# Cricetulus griseus I79_014025, Zinc finger CCHC domain-containing protein 3

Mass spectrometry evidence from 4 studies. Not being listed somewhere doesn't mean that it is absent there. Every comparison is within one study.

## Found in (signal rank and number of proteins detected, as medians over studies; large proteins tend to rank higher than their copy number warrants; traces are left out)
- CHO cells  rank 710 of 1100 (1 study)
- CHO-K1GS cells  rank 2200 of 4700 (1 study)
- CHO-K1 cells  rank 2200 of 4400 (3 studies, 1500 to 2700)